# Haus1 (HAUS augmin-like complex subunit 1), Rattus norvegicus [Q9R0A8]

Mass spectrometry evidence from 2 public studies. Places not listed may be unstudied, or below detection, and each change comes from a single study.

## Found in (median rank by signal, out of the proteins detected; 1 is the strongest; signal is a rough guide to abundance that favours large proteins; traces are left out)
spermatids | no. 2200 of 4200 (1 study)
Sertoli cells | no. 2400 of 4400 (1 study)
spermatocytes | no. 2600 of 4300 (1 study)
heart primordium | no. 4200 of 7200 (1 study)
primitive heart tube | no. 4600 of 7100 (1 study)